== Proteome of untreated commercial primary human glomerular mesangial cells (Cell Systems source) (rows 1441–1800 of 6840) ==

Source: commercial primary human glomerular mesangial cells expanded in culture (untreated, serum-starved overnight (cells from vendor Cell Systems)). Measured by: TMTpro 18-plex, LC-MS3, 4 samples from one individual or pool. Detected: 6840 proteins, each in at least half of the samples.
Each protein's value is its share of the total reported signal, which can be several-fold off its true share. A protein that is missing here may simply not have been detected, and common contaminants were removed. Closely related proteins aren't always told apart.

gene_name	accession	name	share (%)
ATP6V1E1	P36543	V-type proton ATPase subunit E 1	0.017
VAT1L	Q9HCJ6	Synaptic vesicle membrane protein VAT-1 homolog-like	0.017
AK3	Q9UIJ7	GTP:AMP phosphotransferase AK3, mitochondrial	0.017
EHD4	Q9H223	EH domain-containing protein 4	0.017
PPP3CA	Q08209	Protein phosphatase 3 catalytic subunit alpha	0.017
GRPEL1	Q9HAV7	GrpE protein homolog 1, mitochondrial	0.017
SH3BP4	Q9P0V3	SH3 domain-binding protein 4	0.017
SSR1	P43307	Translocon-associated protein subunit alpha	0.017
WNK1	Q9H4A3	Serine/threonine-protein kinase WNK1	0.017
NXF1	Q9UBU9	Nuclear RNA export factor 1	0.017
VPS4B	O75351	Vacuolar protein sorting-associated protein 4B	0.017
RAP2B	P61225	Ras-related protein Rap-2b	0.017
CARMIL1	Q5VZK9	F-actin-uncapping protein LRRC16A	0.017
CDK5RAP3	Q96JB5	CDK5 regulatory subunit-associated protein 3	0.017
LIG3	P49916	DNA ligase 3	0.017
PRRC1	Q96M27	Protein PRRC1	0.017
PKN1	Q16512	Serine/threonine-protein kinase N1	0.017
TOMM34	Q15785	Mitochondrial import receptor subunit TOM34	0.017
DNAJC10	Q8IXB1	DnaJ homolog subfamily C member 10	0.017
MRPS5	P82675	Small ribosomal subunit protein uS5m	0.017
PLXNA1	Q9UIW2	Plexin-A1	0.017
NAA25	Q14CX7	N-alpha-acetyltransferase 25, NatB auxiliary subunit	0.017
THADA	Q6YHU6	tRNA (32-2'-O)-methyltransferase regulator THADA	0.017
HSD17B10	Q99714	3-hydroxyacyl-CoA dehydrogenase type-2	0.017
SEPTIN11	Q9NVA2	Septin-11	0.017
EMD	P50402	Emerin	0.017
RAD23A	P54725	UV excision repair protein RAD23 homolog A	0.017
NAA35	Q5VZE5	N-alpha-acetyltransferase 35, NatC auxiliary subunit	0.017
MDN1	Q9NU22	Midasin	0.017
COBLL1	Q53SF7	Cordon-bleu protein-like 1	0.017
LMOD1	P29536	Leiomodin-1	0.017
SNX1	Q13596	Sorting nexin-1	0.017
LYPLA1	O75608	Acyl-protein thioesterase 1	0.017
NUDCD1	Q96RS6	NudC domain-containing protein 1	0.017
SLC38A10	Q9HBR0	Solute carrier family 38 member 10	0.017
GYS1	P13807	Glycogen [starch] synthase, muscle	0.017
WASH2P	Q6VEQ5	WAS protein family homolog 2	0.017
RBBP4	Q09028	Histone-binding protein RBBP4	0.017
LPCAT2	Q7L5N7	Lysophosphatidylcholine acyltransferase 2	0.017
HDAC2	Q92769	Histone deacetylase 2	0.017
TRMT10C	Q7L0Y3	tRNA methyltransferase 10 homolog C	0.017
CBX3	Q13185	Chromobox protein homolog 3	0.017
AKT3	Q9Y243	RAC-gamma serine/threonine-protein kinase	0.017
NAE1	Q13564	NEDD8-activating enzyme E1 regulatory subunit	0.017
HOOK3	Q86VS8	Protein Hook homolog 3	0.017
USP24	Q9UPU5	Ubiquitin carboxyl-terminal hydrolase 24	0.017
NUDT9	Q9BW91	ADP-ribose pyrophosphatase, mitochondrial	0.017
ADGRE5	P48960	Adhesion G protein-coupled receptor E5	0.017
ACIN1	Q9UKV3	Apoptotic chromatin condensation inducer in the nucleus	0.017
ARL3	P36405	ADP-ribosylation factor-like protein 3	0.017
GRIPAP1	Q4V328	GRIP1-associated protein 1	0.017
MICALL1	Q8N3F8	MICAL-like protein 1	0.017
OTUB1	Q96FW1	Ubiquitin thioesterase OTUB1	0.017
ATP6V1B2	P21281	V-type proton ATPase subunit B, brain isoform	0.017
TIPRL	O75663	TIP41-like protein	0.017
APEX1	P27695	DNA repair nuclease/redox regulator APEX1	0.017
PDLIM4	P50479	PDZ and LIM domain protein 4	0.017
STK38	Q15208	Serine/threonine-protein kinase 38	0.017
OGDH	Q02218	2-oxoglutarate dehydrogenase complex component E1	0.017
PRMT5	O14744	Protein arginine N-methyltransferase 5	0.017
PFDN2	Q9UHV9	Prefoldin subunit 2	0.017
RABEP2	Q9H5N1	Rab GTPase-binding effector protein 2	0.016
SMARCA5	O60264	SWI/SNF-related matrix-associated actin-dependent regulator of chromatin subfamily A member 5	0.016
AFAP1	Q8N556	Actin filament-associated protein 1	0.016
THUMPD1	Q9NXG2	THUMP domain-containing protein 1	0.016
LARP7	Q4G0J3	La-related protein 7	0.016
ITGA2	P17301	Integrin alpha-2	0.016
SNW1	Q13573	SNW domain-containing protein 1	0.016
GLB1	P16278	Beta-galactosidase	0.016
PTPRK	Q15262	Receptor-type tyrosine-protein phosphatase kappa	0.016
P3H4	Q92791	Endoplasmic reticulum protein SC65	0.016
C1orf198	Q9H425	Uncharacterized protein C1orf198	0.016
TXNDC17	Q9BRA2	Thioredoxin domain-containing protein 17	0.016
TBC1D2	Q9BYX2	TBC1 domain family member 2A	0.016
DDX24	Q9GZR7	ATP-dependent RNA helicase DDX24	0.016
ITPRID2	P28290	Protein ITPRID2	0.016
ESYT2	A0FGR8	Extended synaptotagmin-2	0.016
PFDN1	O60925	Prefoldin subunit 1	0.016
VPS26A	O75436	Vacuolar protein sorting-associated protein 26A	0.016
HMGN2	P05204	Non-histone chromosomal protein HMG-17	0.016
TMX3	Q96JJ7	Protein disulfide-isomerase TMX3	0.016
CAPZA1	P52907	F-actin-capping protein subunit alpha-1	0.016
PCYT2	Q99447	Ethanolamine-phosphate cytidylyltransferase	0.016
RND3	P61587	Rho-related GTP-binding protein RhoE	0.016
NCAPD2	Q15021	Condensin complex subunit 1	0.016
CLPTM1	O96005	Putative lipid scramblase CLPTM1	0.016
LANCL2	Q9NS86	LanC-like protein 2	0.016
SF1	Q15637	Splicing factor 1	0.016
MAPK14	Q16539	Mitogen-activated protein kinase 14	0.016
OAT	P04181	Ornithine aminotransferase, mitochondrial	0.016
NAP1L4	Q99733	Nucleosome assembly protein 1-like 4	0.016
PPFIBP1	Q86W92	Liprin-beta-1	0.016
CHCHD3	Q9NX63	MICOS complex subunit MIC19	0.016
NF2	P35240	Merlin	0.016
FADS2	O95864	Acyl-CoA 6-desaturase	0.016
BCAR1	P56945	Breast cancer anti-estrogen resistance protein 1	0.016
STAG2	Q8N3U4	Cohesin subunit SA-2	0.016
AGPS	O00116	Alkyldihydroxyacetonephosphate synthase, peroxisomal	0.016
FNDC3B	Q53EP0	Fibronectin type III domain-containing protein 3B	0.016
SMC5	Q8IY18	Structural maintenance of chromosomes protein 5	0.016
POP1	Q99575	Ribonucleases P/MRP protein subunit POP1	0.016
DDX6	P26196	Probable ATP-dependent RNA helicase DDX6	0.016
DCTD	P32321	Deoxycytidylate deaminase	0.016
GNB1	P62873	Guanine nucleotide-binding protein G(I)/G(S)/G(T) subunit beta-1	0.016
SLC16A3	O15427	Monocarboxylate transporter 4	0.016
GTF2F2	P13984	General transcription factor IIF subunit 2	0.016
CTTNBP2NL	Q9P2B4	CTTNBP2 N-terminal-like protein	0.016
UBE4B	O95155	Ubiquitin conjugation factor E4 B	0.016
SCYL1	Q96KG9	N-terminal kinase-like protein	0.016
TMX1	Q9H3N1	Thioredoxin-related transmembrane protein 1	0.016
LRBA	P50851	Lipopolysaccharide-responsive and beige-like anchor protein	0.016
ITGB3	P05106	Integrin beta-3	0.016
PPP6C	O00743	Serine/threonine-protein phosphatase 6 catalytic subunit	0.016
LEMD3	Q9Y2U8	Inner nuclear membrane protein Man1	0.016
GLUL	P15104	Glutamine synthetase	0.016
TBCD	Q9BTW9	Tubulin-specific chaperone D	0.016
ECI2	O75521	Enoyl-CoA delta isomerase 2	0.016
AK1	P00568	Adenylate kinase isoenzyme 1	0.016
PKD2	Q13563	Polycystin-2	0.016
PCBP1	Q15365	Poly(rC)-binding protein 1	0.016
BTF3	P20290	Transcription factor BTF3	0.016
RBM17	Q96I25	Splicing factor 45	0.016
SNRPB	P14678	Small nuclear ribonucleoprotein-associated proteins B and B'	0.016
PYM1	Q9BRP8	Partner of Y14 and mago	0.016
PTGR3	Q8N4Q0	Prostaglandin reductase 3	0.016
RBM26	Q5T8P6	RNA-binding protein 26	0.016
COG3	Q96JB2	Conserved oligomeric Golgi complex subunit 3	0.016
ARFGAP3	Q9NP61	ADP-ribosylation factor GTPase-activating protein 3	0.016
GABPA	Q06546	GA-binding protein alpha chain	0.016
CPQ	Q9Y646	Carboxypeptidase Q	0.016
GDI1	P31150	Rab GDP dissociation inhibitor alpha	0.016
MPDZ	O75970	Multiple PDZ domain protein	0.016
VAV2	P52735	Guanine nucleotide exchange factor VAV2	0.016
TMEM109	Q9BVC6	Voltage-gated monoatomic cation channel TMEM109	0.016
PCMT1	P22061	Protein-L-isoaspartate(D-aspartate) O-methyltransferase	0.016
ARFIP1	P53367	Arfaptin-1	0.016
TWSG1	Q9GZX9	Twisted gastrulation protein homolog 1	0.016
EPS8L2	Q9H6S3	Epidermal growth factor receptor kinase substrate 8-like protein 2	0.016
GSR	P00390	Glutathione reductase, mitochondrial	0.016
IRAG1	Q9Y6F6	Inositol 1,4,5-triphosphate receptor associated 1	0.016
PSMD6	Q15008	26S proteasome non-ATPase regulatory subunit 6	0.016
RARS2	Q5T160	Probable arginine--tRNA ligase, mitochondrial	0.016
SRI	P30626	Sorcin	0.016
FBL	P22087	rRNA 2'-O-methyltransferase fibrillarin	0.016
GPS1	Q13098	COP9 signalosome complex subunit 1	0.016
PURA	Q00577	Transcriptional activator protein Pur-alpha	0.016
RANBP3	Q9H6Z4	Ran-binding protein 3	0.016
TMED9	Q9BVK6	Transmembrane emp24 domain-containing protein 9	0.016
TATDN1	Q6P1N9	Deoxyribonuclease TATDN1	0.016
TANC1	Q9C0D5	Protein TANC1	0.016
HTATSF1	O43719	17S U2 SnRNP complex component HTATSF1	0.016
SEC61B	P60468	Protein transport protein Sec61 subunit beta	0.016
CACNA2D1	P54289	Voltage-dependent calcium channel subunit alpha-2/delta-1	0.016
GOLIM4	O00461	Golgi integral membrane protein 4	0.016
NECTIN2	Q92692	Nectin-2	0.016
TAOK1	Q7L7X3	Serine/threonine-protein kinase TAO1	0.016
AFG3L2	Q9Y4W6	Mitochondrial inner membrane m-AAA protease component AFG3L2	0.016
DDX39B	Q13838	Spliceosome RNA helicase DDX39B	0.016
MAP7D3	Q8IWC1	MAP7 domain-containing protein 3	0.016
LARS2	Q15031	Leucine--tRNA ligase, mitochondrial	0.016
IFIT3	O14879	Interferon-induced protein with tetratricopeptide repeats 3	0.016
ARMC8	Q8IUR7	Armadillo repeat-containing protein 8	0.016
PLCH1	Q4KWH8	1-phosphatidylinositol 4,5-bisphosphate phosphodiesterase eta-1	0.015
TXNDC12	O95881	Thioredoxin domain-containing protein 12	0.015
VCPIP1	Q96JH7	Deubiquitinating protein VCPIP1	0.015
PDCD10	Q9BUL8	Programmed cell death protein 10	0.015
FLYWCH2	Q96CP2	FLYWCH family member 2	0.015
UBE3A	Q05086	Ubiquitin-protein ligase E3A	0.015
ARF5	P84085	ADP-ribosylation factor 5	0.015
PSMA2	P25787	Proteasome subunit alpha type-2	0.015
DENND4C	Q5VZ89	DENN domain-containing protein 4C	0.015
FSTL1	Q12841	Follistatin-related protein 1	0.015
TKFC	Q3LXA3	Triokinase/FMN cyclase	0.015
EPHA2	P29317	Ephrin type-A receptor 2	0.015
DHX57	Q6P158	Putative ATP-dependent RNA helicase DHX57	0.015
TRAPPC8	Q9Y2L5	Trafficking protein particle complex subunit 8	0.015
COPS6	Q7L5N1	COP9 signalosome complex subunit 6	0.015
AIP	O00170	AH receptor-interacting protein	0.015
SHROOM3	Q8TF72	Protein Shroom3	0.015
IPO7	O95373	Importin-7	0.015
ARHGAP5	Q13017	Rho GTPase-activating protein 5	0.015
EIF4A2	Q14240	Eukaryotic initiation factor 4A-II	0.015
CIAPIN1	Q6FI81	Anamorsin	0.015
GNA13	Q14344	Guanine nucleotide-binding protein subunit alpha-13	0.015
PLCG1	P19174	1-phosphatidylinositol 4,5-bisphosphate phosphodiesterase gamma-1	0.015
ARMCX3	Q9UH62	Armadillo repeat-containing X-linked protein 3	0.015
PARD3	Q8TEW0	Partitioning defective 3 homolog	0.015
ADSL	P30566	Adenylosuccinate lyase	0.015
WDFY1	Q8IWB7	WD repeat and FYVE domain-containing protein 1	0.015
INPPL1	O15357	Phosphatidylinositol 3,4,5-trisphosphate 5-phosphatase 2	0.015
ARMT1	Q9H993	Damage-control phosphatase ARMT1	0.015
CTHRC1	Q96CG8	Collagen triple helix repeat-containing protein 1	0.015
UBASH3B	Q8TF42	Ubiquitin-associated and SH3 domain-containing protein B	0.015
ELMO2	Q96JJ3	Engulfment and cell motility protein 2	0.015
PRCP	P42785	Lysosomal Pro-X carboxypeptidase	0.015
AP3M1	Q9Y2T2	AP-3 complex subunit mu-1	0.015
PBDC1	Q9BVG4	Protein PBDC1	0.015
CAB39	Q9Y376	Calcium-binding protein 39	0.015
NADSYN1	Q6IA69	Glutamine-dependent NAD(+) synthetase	0.015
OXSR1	O95747	Serine/threonine-protein kinase OSR1	0.015
DHX36	Q9H2U1	ATP-dependent DNA/RNA helicase DHX36	0.015
RBM10	P98175	RNA-binding protein 10	0.015
WDR5	P61964	WD repeat-containing protein 5	0.015
ANP32A	P39687	Acidic leucine-rich nuclear phosphoprotein 32 family member A	0.015
ADAMTS1	Q9UHI8	A disintegrin and metalloproteinase with thrombospondin motifs 1	0.015
UBE2O	Q9C0C9	(E3-independent) E2 ubiquitin-conjugating enzyme	0.015
GSTM2	P28161	Glutathione S-transferase Mu 2	0.015
GALE	Q14376	UDP-glucose 4-epimerase	0.015
ARFGAP1	Q8N6T3	ADP-ribosylation factor GTPase-activating protein 1	0.015
VPS18	Q9P253	Vacuolar protein sorting-associated protein 18 homolog	0.015
QKI	Q96PU8	KH domain-containing RNA-binding protein QKI	0.015
ABR	Q12979	Active breakpoint cluster region-related protein	0.015
TRIM21	P19474	E3 ubiquitin-protein ligase TRIM21	0.015
PTPN12	Q05209	Tyrosine-protein phosphatase non-receptor type 12	0.015
HNRNPD	Q14103	Heterogeneous nuclear ribonucleoprotein D0	0.015
GPX8	Q8TED1	Probable glutathione peroxidase 8	0.015
THBS2	P35442	Thrombospondin-2	0.015
PICALM	Q13492	Phosphatidylinositol-binding clathrin assembly protein	0.015
NANS	Q9NR45	N-acetylneuraminate-9-phosphate synthase	0.015
BCAS2	O75934	Pre-mRNA-splicing factor SPF27	0.015
CROCC	Q5TZA2	Rootletin	0.015
NAA16	Q6N069	N-alpha-acetyltransferase 16, NatA auxiliary subunit	0.015
PLRG1	O43660	Pleiotropic regulator 1	0.015
FGD4	Q96M96	FYVE, RhoGEF and PH domain-containing protein 4	0.015
NDRG3	Q9UGV2	Protein NDRG3	0.015
WASF2	Q9Y6W5	Actin-binding protein WASF2	0.015
ETFDH	Q16134	Electron transfer flavoprotein-ubiquinone oxidoreductase, mitochondrial	0.015
CSTF3	Q12996	Cleavage stimulation factor subunit 3	0.015
RPS6KA3	P51812	Ribosomal protein S6 kinase alpha-3	0.015
H3C15	Q71DI3	Histone H3.2	0.015
ISCU	Q9H1K1	Iron-sulfur cluster assembly enzyme ISCU	0.015
NBN	O60934	Nibrin	0.015
LNPK	Q9C0E8	Endoplasmic reticulum junction formation protein lunapark	0.015
MAP1S	Q66K74	Microtubule-associated protein 1S	0.015
ETHE1	O95571	Persulfide dioxygenase ETHE1, mitochondrial	0.015
HEXA	P06865	Beta-hexosaminidase subunit alpha	0.015
WDFY3	Q8IZQ1	WD repeat and FYVE domain-containing protein 3	0.015
COPS7A	Q9UBW8	COP9 signalosome complex subunit 7a	0.015
NEDD4	P46934	E3 ubiquitin-protein ligase NEDD4	0.015
CKB	P12277	Creatine kinase B-type	0.015
SRSF5	Q13243	Serine/arginine-rich splicing factor 5	0.015
PSMD5	Q16401	26S proteasome non-ATPase regulatory subunit 5	0.015
SEC62	Q99442	Translocation protein SEC62	0.015
NIT2	Q9NQR4	Omega-amidase NIT2	0.015
ANAPC1	Q9H1A4	Anaphase-promoting complex subunit 1	0.015
NRP1	O14786	Neuropilin-1	0.015
ARPC3	O15145	Actin-related protein 2/3 complex subunit 3	0.015
EIF2B1	Q14232	Translation initiation factor eIF2B subunit alpha	0.015
CNOT3	O75175	CCR4-NOT transcription complex subunit 3	0.015
PIKFYVE	Q9Y2I7	1-phosphatidylinositol 3-phosphate 5-kinase	0.015
RPL18	Q07020	Large ribosomal subunit protein eL18	0.015
ZNF330	Q9Y3S2	Zinc finger protein 330	0.015
LRRC40	Q9H9A6	Leucine-rich repeat-containing protein 40	0.015
EIF3M	Q7L2H7	Eukaryotic translation initiation factor 3 subunit M	0.015
DNAJA2	O60884	DnaJ homolog subfamily A member 2	0.015
CLINT1	Q14677	Clathrin interactor 1	0.015
GNPDA1	P46926	Glucosamine-6-phosphate deaminase 1	0.015
RCN2	Q14257	Reticulocalbin-2	0.015
NUP133	Q8WUM0	Nuclear pore complex protein Nup133	0.015
PRKCD	Q05655	Protein kinase C delta type	0.015
ENPP1	P22413	Ectonucleotide pyrophosphatase/phosphodiesterase family member 1	0.015
PPA1	Q15181	Inorganic pyrophosphatase	0.015
RUSF1	Q96GQ5	RUS family member 1	0.015
ARHGEF12	Q9NZN5	Rho guanine nucleotide exchange factor 12	0.015
CHERP	Q8IWX8	Calcium homeostasis endoplasmic reticulum protein	0.015
IFIT5	Q13325	Interferon-induced protein with tetratricopeptide repeats 5	0.015
ALYREF	Q86V81	THO complex subunit 4	0.015
ZC3H15	Q8WU90	Zinc finger CCCH domain-containing protein 15	0.015
OCRL	Q01968	Inositol polyphosphate 5-phosphatase OCRL	0.015
GSPT1	P15170	Eukaryotic peptide chain release factor GTP-binding subunit ERF3A	0.015
RCC2	Q9P258	Protein RCC2	0.015
APP	P05067	Amyloid-beta precursor protein	0.015
INPP5A	Q14642	Inositol polyphosphate-5-phosphatase A	0.015
PFDN5	Q99471	Prefoldin subunit 5	0.015
FLT1	P17948	Vascular endothelial growth factor receptor 1	0.015
PGLS	O95336	6-phosphogluconolactonase	0.014
VRK2	Q86Y07	Serine/threonine-protein kinase VRK2	0.014
COPS5	Q92905	COP9 signalosome complex subunit 5	0.014
ZC3H7A	Q8IWR0	Zinc finger CCCH domain-containing protein 7A	0.014
PSMB5	P28074	Proteasome subunit beta type-5	0.014
PRKAA1	Q13131	5'-AMP-activated protein kinase catalytic subunit alpha-1	0.014
RPL8	P62917	Large ribosomal subunit protein uL2	0.014
NFIX	Q14938	Nuclear factor 1 X-type	0.014
FUS	P35637	RNA-binding protein FUS	0.014
DNMT1	P26358	DNA (cytosine-5)-methyltransferase 1	0.014
FGF2	P09038	Fibroblast growth factor 2	0.014
HK2	P52789	Hexokinase-2	0.014
INPP1	P49441	Inositol polyphosphate 1-phosphatase	0.014
METTL26	Q96S19	Methyltransferase-like 26	0.014
SLC7A5	Q01650	Large neutral amino acids transporter small subunit 1	0.014
MPST	P25325	3-mercaptopyruvate sulfurtransferase	0.014
ARFGAP2	Q8N6H7	ADP-ribosylation factor GTPase-activating protein 2	0.014
CARHSP1	Q9Y2V2	Calcium-regulated heat-stable protein 1	0.014
TNFAIP8	O95379	Tumor necrosis factor alpha-induced protein 8	0.014
RFC2	P35250	Replication factor C subunit 2	0.014
TBC1D17	Q9HA65	TBC1 domain family member 17	0.014
SEL1L	Q9UBV2	Protein sel-1 homolog 1	0.014
VPS53	Q5VIR6	Vacuolar protein sorting-associated protein 53 homolog	0.014
FAM114A2	Q9NRY5	Protein FAM114A2	0.014
ITSN2	Q9NZM3	Intersectin-2	0.014
BMP2K	Q9NSY1	BMP-2-inducible protein kinase	0.014
EXOC2	Q96KP1	Exocyst complex component 2	0.014
XRCC4	Q13426	DNA repair protein XRCC4	0.014
DPM1	O60762	Dolichol-phosphate mannosyltransferase subunit 1	0.014
NUDT21	O43809	Cleavage and polyadenylation specificity factor subunit 5	0.014
NECTIN3	Q9NQS3	Nectin-3	0.014
MYG1	Q9HB07	MYG1 exonuclease	0.014
WDR43	Q15061	WD repeat-containing protein 43	0.014
ACADM	P11310	Medium-chain specific acyl-CoA dehydrogenase, mitochondrial	0.014
HSPBP1	Q9NZL4	Hsp70-binding protein 1	0.014
HNRNPH3	P31942	Heterogeneous nuclear ribonucleoprotein H3	0.014
ARID1A	O14497	AT-rich interactive domain-containing protein 1A	0.014
TAOK3	Q9H2K8	Serine/threonine-protein kinase TAO3	0.014
AAMDC	Q9H7C9	Mth938 domain-containing protein	0.014
NDUFAF2	Q8N183	NADH dehydrogenase [ubiquinone] 1 alpha subcomplex assembly factor 2	0.014
ARPC5	O15511	Actin-related protein 2/3 complex subunit 5	0.014
CUL4A	Q13619	Cullin-4A	0.014
HTRA1	Q92743	Serine protease HTRA1	0.014
RICTOR	Q6R327	Rapamycin-insensitive companion of mTOR	0.014
ESD	P10768	S-formylglutathione hydrolase	0.014
FEN1	P39748	Flap endonuclease 1	0.014
PPIL1	Q9Y3C6	Peptidyl-prolyl cis-trans isomerase-like 1	0.014
SSR4	P51571	Translocon-associated protein subunit delta	0.014
PTK2	Q05397	Focal adhesion kinase 1	0.014
ZNFX1	Q9P2E3	NFX1-type zinc finger-containing protein 1	0.014
SP100	P23497	Nuclear autoantigen Sp-100	0.014
PANK4	Q9NVE7	4'-phosphopantetheine phosphatase	0.014
EWSR1	Q01844	RNA-binding protein EWS	0.014
LEMD2	Q8NC56	LEM domain-containing protein 2	0.014
SLIT2	O94813	Slit homolog 2 protein	0.014
DAP3	P51398	Small ribosomal subunit protein mS29	0.014
PYCR1	P32322	Pyrroline-5-carboxylate reductase 1, mitochondrial	0.014
RAB23	Q9ULC3	Ras-related protein Rab-23	0.014
ZC3H7B	Q9UGR2	Zinc finger CCCH domain-containing protein 7B	0.014
COX5B	P10606	Cytochrome c oxidase subunit 5B, mitochondrial	0.014
LARP4B	Q92615	La-related protein 4B	0.014
AAK1	Q2M2I8	AP2-associated protein kinase 1	0.014
SNX9	Q9Y5X1	Sorting nexin-9	0.014
PRSS12	P56730	Neurotrypsin	0.014
EIPR1	Q53HC9	EARP and GARP complex-interacting protein 1	0.014
IMPDH1	P20839	Inosine-5'-monophosphate dehydrogenase 1	0.014
VPS29	Q9UBQ0	Vacuolar protein sorting-associated protein 29	0.014
CRYZ	Q08257	Quinone oxidoreductase	0.014
NPTN	Q9Y639	Neuroplastin	0.014
SYNC	Q9H7C4	Syncoilin	0.014
INTS1	Q8N201	Integrator complex subunit 1	0.014
SORD	Q00796	Sorbitol dehydrogenase	0.014
BCAT2	O15382	Branched-chain-amino-acid aminotransferase, mitochondrial	0.014
RAB5C	P51148	Ras-related protein Rab-5C	0.014
KIF1B	O60333	Kinesin-like protein KIF1B	0.014
HMGB2	P26583	High mobility group protein B2	0.014
COPG2	Q9UBF2	Coatomer subunit gamma-2	0.014
SETD3	Q86TU7	Actin-histidine N-methyltransferase	0.014
KDM1A	O60341	Lysine-specific histone demethylase 1A	0.014
PCM1	Q15154	Pericentriolar material 1 protein	0.014
AIFM1	O95831	Apoptosis-inducing factor 1, mitochondrial	0.014
DIS3	Q9Y2L1	Exosome complex exonuclease RRP44	0.014
GFM1	Q96RP9	Elongation factor G, mitochondrial	0.014
ARHGAP17	Q68EM7	Rho GTPase-activating protein 17	0.014
MRPS27	Q92552	Small ribosomal subunit protein mS27	0.014